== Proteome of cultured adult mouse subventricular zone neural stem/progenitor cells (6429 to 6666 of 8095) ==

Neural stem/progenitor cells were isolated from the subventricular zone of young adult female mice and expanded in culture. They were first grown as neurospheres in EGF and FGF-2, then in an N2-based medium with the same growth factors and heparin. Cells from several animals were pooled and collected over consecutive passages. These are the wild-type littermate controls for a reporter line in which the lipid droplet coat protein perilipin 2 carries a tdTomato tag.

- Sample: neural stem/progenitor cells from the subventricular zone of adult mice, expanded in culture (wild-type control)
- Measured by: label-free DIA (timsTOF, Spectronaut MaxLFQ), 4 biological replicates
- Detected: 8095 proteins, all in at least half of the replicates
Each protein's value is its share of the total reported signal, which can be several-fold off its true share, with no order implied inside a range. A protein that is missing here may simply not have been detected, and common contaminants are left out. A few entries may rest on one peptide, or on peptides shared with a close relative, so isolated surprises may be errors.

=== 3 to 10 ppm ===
- Adam19 (Disintegrin and metalloproteinase domain-containing protein 19)
- Adgrb1 (Adhesion G protein-coupled receptor B1)
- Adgrb2 (Adhesion G protein-coupled receptor B2)
- Adgrb3 (Adhesion G protein-coupled receptor B3)
- Adhfe1 (Hydroxyacid-oxoacid transhydrogenase, mitochondrial)
- Ahi1 (Jouberin)
- Akap8l (A-kinase anchor protein 8-like)
- Alcam (CD166 antigen)
- Amd2/Amd1 (S-adenosylmethionine decarboxylase proenzyme 2)
- Amn1 (Protein AMN1 homolog)
- Ankrd54 (Ankyrin repeat domain-containing protein 54)
- Aox1 (Aldehyde oxidase 1)
- Aptx (Aprataxin)
- Arhgap19 (Rho GTPase-activating protein 19)
- Aste1 (Single-strand DNA endonuclease ASTE1)
- Asxl2 (Putative Polycomb group protein ASXL2)
- Atp11b (Phospholipid-transporting ATPase IF)
- B3gat3 (Galactosylgalactosylxylosylprotein 3-beta-glucuronosyltransferase 3)
- Bbs9 (Protein PTHB1)
- Bcl2 (Apoptosis regulator Bcl-2)
- Blzf1 (Golgin-45)
- Bmpr1b (Bone morphogenetic protein receptor type-1B)
- Bnip3l (BCL2/adenovirus E1B 19 kDa protein-interacting protein 3-like)
- Borcs6 (BLOC-1-related complex subunit 6)
- Borcs7 (BLOC-1-related complex subunit 7)
- Brwd3 (Bromodomain and WD repeat-containing protein 3)
- Btd (Biotinidase)
- C1d (Nuclear nucleic acid-binding protein C1D)
- C2cd2 (C2 domain-containing protein 2)
- C2cd5 (C2 domain-containing protein 5)
- Camkmt (Calmodulin-lysine N-methyltransferase)
- Ccdc186 (Coiled-coil domain-containing protein 186)
- Ccdc59 (Thyroid transcription factor 1-associated protein 26)
- Cdk5rap1 (Mitochondrial tRNA methylthiotransferase CDK5RAP1)
- Cdkn2d (Cyclin-dependent kinase 4 inhibitor D)
- Cenpq (Centromere protein Q)
- Cep63 (Centrosomal protein of 63 kDa)
- Cers5 (Ceramide synthase 5)
- Chfr (E3 ubiquitin-protein ligase CHFR)
- Chmp1b1 (Charged multivesicular body protein 1B1)
- Cinp (Cyclin-dependent kinase 2-interacting protein)
- Clcn4 (H(+)/Cl(-) exchange transporter 4)
- Coa5 (Cytochrome c oxidase assembly factor 5)
- Cox10 (Protoheme IX farnesyltransferase, mitochondrial)
- Cpeb4 (Cytoplasmic polyadenylation element-binding protein 4)
- Crcp (DNA-directed RNA polymerase III subunit RPC9)
- Csnk1g1 (Casein kinase I isoform gamma-1)
- Ctsh (Pro-cathepsin H)
- Cyth3 (Cytohesin-3)
- Dcaf12 (DDB1- and CUL4-associated factor 12)
- Dcaf6 (DDB1- and CUL4-associated factor 6)
- Dcbld1 (Discoidin, CUB and LCCL domain-containing protein 1)
- Decr2 (Peroxisomal 2,4-dienoyl-CoA reductase [(3E)-enoyl-CoA-producing])
- Dera (Deoxyribose-phosphate aldolase)
- Dgat1 (Diacylglycerol O-acyltransferase 1)
- Dgkg (Diacylglycerol kinase gamma)
- Dgkh (Diacylglycerol kinase eta)
- Dipk1b (Divergent protein kinase domain 1B)
- Dlg3 (Disks large homolog 3)
- Dnajc21 (DnaJ homolog subfamily C member 21)
- Dnlz (DNL-type zinc finger protein)
- Dock6 (Dedicator of cytokinesis protein 6)
- Dph7 (Diphthine methyltransferase)
- Dpysl4 (Dihydropyrimidinase-related protein 4)
- Dusp7 (Dual specificity protein phosphatase 7)
- Efs (Embryonal Fyn-associated substrate)
- Emilin1 (EMILIN-1)
- Emsy (BRCA2-interacting transcriptional repressor EMSY)
- Eno3 (Beta-enolase)
- Entpd5 (Ectonucleoside triphosphate diphosphohydrolase 5)
- Epg5 (Ectopic P granules protein 5 homolog)
- Fam120b (Constitutive coactivator of peroxisome proliferator-activated receptor gamma)
- Fancg (Fanconi anemia group G protein homolog)
- Farp2 (FERM, ARHGEF and pleckstrin domain-containing protein 2)
- Fastkd5 (FAST kinase domain-containing protein 5, mitochondrial)
- Fsaf1 (40S small subunit processome assembly factor 1)
- Gca (Grancalcin)
- Glce (D-glucuronyl C5-epimerase)
- Gpalpp1 (GPALPP motifs-containing protein 1)
- Gpr180 (Integral membrane protein GPR180)
- Gtf2h1 (General transcription factor IIH subunit 1)
- Gtpbp2 (GTP-binding protein 2)
- Haspin (Serine/threonine-protein kinase haspin)
- Hif1an (Hypoxia-inducible factor 1-alpha inhibitor)
- Hyal2 (Hyaluronidase-2)
- Ifnar1 (Interferon alpha/beta receptor 1)
- Igsf21 (Immunoglobulin superfamily member 21)
- Inf2 (Inverted formin-2)
- Inip (SOSS complex subunit C)
- Ino80c (INO80 complex subunit C)
- Inpp4a (Inositol polyphosphate-4-phosphatase type I A)
- Iqce (IQ domain-containing protein E)
- Jak2 (Tyrosine-protein kinase JAK2)
- Jam3 (Junctional adhesion molecule C)
- Kcnip3 (Calsenilin)
- Kctd10 (BTB/POZ domain-containing adapter for CUL3-mediated RhoA degradation protein 3)
- Kdsr (3-ketodihydrosphingosine reductase)
- Kics2 (KICSTOR subunit 2)
- Kiz (Centrosomal protein kizuna)
- Klhdc7a (Kelch domain-containing protein 7A)
- Kmt5b (Histone-lysine N-methyltransferase KMT5B)
- Kmt5c (Histone-lysine N-methyltransferase KMT5C)
- Lmbrd2 (G-protein coupled receptor-associated protein LMBRD2)
- Lmo3 (LIM domain only protein 3)
- Lmo4 (LIM domain transcription factor LMO4)
- Lmtk2 (Serine/threonine-protein kinase LMTK2)
- Lrrc8b (Volume-regulated anion channel subunit LRRC8B)
- Lsm11 (U7 snRNA-associated Sm-like protein LSm11)
- Mapk8ip1 (C-Jun-amino-terminal kinase-interacting protein 1)
- Mapkap1 (Target of rapamycin complex 2 subunit MAPKAP1)
- Marchf6 (E3 ubiquitin-protein ligase MARCHF6)
- Mblac2 (Acyl-coenzyme A thioesterase MBLAC2)
- Mboat2 (Membrane-bound glycerophospholipid O-acyltransferase 2)
- Med31 (Mediator of RNA polymerase II transcription subunit 31)
- Med7 (Mediator of RNA polymerase II transcription subunit 7)
- Med9 (Mediator of RNA polymerase II transcription subunit 9)
- Mettl23 (Histone-arginine methyltransferase METTL23)
- Mettl8 (tRNA N(3)-cytidine methyltransferase METTL8, mitochondrial)
- Mgmt (Methylated-DNA--protein-cysteine methyltransferase)
- Mindy2 (Ubiquitin carboxyl-terminal hydrolase MINDY-2)
- Mllt3 (Protein AF-9)
- Mns1 (Meiosis-specific nuclear structural protein 1)
- Mon1b (Vacuolar fusion protein MON1 homolog B)
- Mpv17 (Mitochondrial inner membrane protein Mpv17)
- Mterf3 (Transcription termination factor 3, mitochondrial)
- Mtf2 (Metal-response element-binding transcription factor 2)
- Mtif3 (Translation initiation factor IF-3, mitochondrial)
- Mtmr4 (Phosphatidylinositol-3,5-bisphosphate 3-phosphatase MTMR4)
- Mtrf1 (Peptide chain release factor 1, mitochondrial)
- Nfat5 (Nuclear factor of activated T-cells 5)
- Nfkbib (NF-kappa-B inhibitor beta)
- Nlgn1 (Neuroligin-1)
- Npat (Protein NPAT)
- Nphp1 (Nephrocystin-1)
- Nprl2 (GATOR1 complex protein NPRL2)
- Nptx2 (Neuronal pentraxin-2)
- Nr2c2ap (Nuclear receptor 2C2-associated protein)
- Nup42 (Nucleoporin NUP42)
- Ogfod3 (2-oxoglutarate and iron-dependent oxygenase domain-containing protein 3)
- Oplah (5-oxoprolinase)
- Ormdl3 (ORM1-like protein 3)
- Palm (Paralemmin-1)
- Pank1 (Pantothenate kinase 1)
- Pdcd7 (Programmed cell death protein 7)
- Pdrg1 (p53 and DNA damage-regulated protein 1)
- Pex26 (Peroxisome assembly protein 26)
- Pheta1 (Sesquipedalian-1)
- Phf21a (PHD finger protein 21A)
- Phka2 (Phosphorylase b kinase regulatory subunit alpha, liver isoform)
- Pik3r2 (Phosphatidylinositol 3-kinase regulatory subunit beta)
- Pip5k1c (Phosphatidylinositol 4-phosphate 5-kinase type-1 gamma)
- Pknox1 (Homeobox protein PKNOX1)
- Plscr3 (Phospholipid scramblase 3)
- Poc5 (Centrosomal protein POC5)
- Ppp1r15b (Protein phosphatase 1 regulatory subunit 15B)
- Prdm10 (PR domain zinc finger protein 10)
- Prkce (Protein kinase C epsilon type)
- Prorp (Mitochondrial ribonuclease P catalytic subunit)
- Prr18 (Proline-rich protein 18)
- Psd3 (PH and SEC7 domain-containing protein 3)
- Ptprm (Receptor-type tyrosine-protein phosphatase mu)
- Pwwp2a (PWWP domain-containing protein 2A)
- Q8R092 (Protein C1orf43 homolog)
- Rad51b (DNA repair protein RAD51 homolog 2)
- Rbm12b1 (RNA-binding protein 12B-A)
- Rbms3 (RNA-binding motif, single-stranded-interacting protein 3)
- Rgl1 (Ral guanine nucleotide dissociation stimulator-like 1)
- Rgma (Repulsive guidance molecule A)
- Rhobtb3 (Rho-related BTB domain-containing protein 3)
- Rint1 (RAD50-interacting protein 1)
- Rnf121 (E3 ubiquitin ligase Rnf121)
- Rnf34 (E3 ubiquitin-protein ligase RNF34)
- Rnf41 (E3 ubiquitin-protein ligase NRDP1)
- Rnpc3 (RNA-binding region-containing protein 3)
- Ropn1l (Ropporin-1-like protein)
- rp9 (Retinitis pigmentosa 9 protein homolog)
- Rspry1 (RING finger and SPRY domain-containing protein 1)
- Rundc1 (RUN domain-containing protein 1)
- Samd4a (Protein Smaug homolog 1)
- Sass6 (Spindle assembly abnormal protein 6 homolog)
- Scai (Protein SCAI)
- Scyl3 (Protein-associating with the carboxyl-terminal domain of ezrin)
- Sephs2 (Selenide, water dikinase 2)
- Sirt6 (NAD-dependent protein deacylase sirtuin-6)
- Slc19a2 (Thiamine transporter 1)
- Slc35f6 (Solute carrier family 35 member F6)
- Slc38a9 (Neutral amino acid transporter 9)
- Slc5a6 (Sodium-dependent multivitamin transporter)
- Sox21 (Transcription factor SOX-21)
- Sp1 (Transcription factor Sp1)
- Spdl1 (Protein Spindly)
- Spg11 (Spatacsin)
- Spry1 (Protein sprouty homolog 1)
- Stard7 (StAR-related lipid transfer protein 7, mitochondrial)
- Stat2 (Signal transducer and activator of transcription 2)
- Stxbp6 (Syntaxin-binding protein 6)
- Suds3 (Sin3 histone deacetylase corepressor complex component SDS3)
- Syk (Tyrosine-protein kinase SYK)
- Taok2 (Serine/threonine-protein kinase TAO2)
- Tbc1d23 (TBC1 domain family member 23)
- Tbc1d25 (TBC1 domain family member 25)
- Tcf7l2 (Transcription factor 7-like 2)
- Tcn2 (Transcobalamin-2)
- Tent2 (Poly(A) RNA polymerase GLD2)
- Tgfb2 (Transforming growth factor beta-2 proprotein)
- Thg1l (Probable tRNA(His) guanylyltransferase)
- Tle2 (Transducin-like enhancer protein 2)
- Tm2d2 (TM2 domain-containing protein 2)
- Tm7sf2 (Delta(14)-sterol reductase TM7SF2)
- Tmco3 (Transmembrane and coiled-coil domain-containing protein 3)
- Tmem161b (Transmembrane protein 161B)
- Tmem19 (Transmembrane protein 19)
- Tob1 (Protein Tob1)
- Tril (TLR4 interactor with leucine rich repeats)
- Tsen2 (tRNA-splicing endonuclease subunit Sen2)
- Ttll4 (Tubulin monoglutamylase TTLL4)
- Ttpal (Alpha-tocopherol transfer protein-like)
- Tvp23b (Golgi apparatus membrane protein TVP23 homolog B)
- Tyk2 (Non-receptor tyrosine-protein kinase TYK2)
- Ubac1 (Ubiquitin-associated domain-containing protein 1)
- Ube3d (E3 ubiquitin-protein ligase E3D)
- Usp54 (Ubiquitin carboxyl-terminal hydrolase 54)
- Ust (Uronyl 2-sulfotransferase)
- Uvrag (UV radiation resistance-associated protein)
- Vcam1 (Vascular cell adhesion protein 1)
- Vma12 (Vacuolar ATPase assembly protein VMA12)
- Vrk2 (Serine/threonine-protein kinase VRK2)
- Wdfy2 (WD repeat and FYVE domain-containing protein 2)
- Wipf1 (WAS/WASL-interacting protein family member 1)
- Wwtr1 (WW domain-containing transcription regulator protein 1)
- Zfp60 (Zinc finger protein 60)
- Zfp646 (Zinc finger protein 646)
- Zfpm2 (Zinc finger protein ZFPM2)
- Znf131 (Zinc finger protein 131)
- Znf532 (Zinc finger protein 532)
- Znf583 (Zinc finger protein 583)
- Znf76 (Zinc finger protein 76)
- Znf865 (Zinc finger protein 865)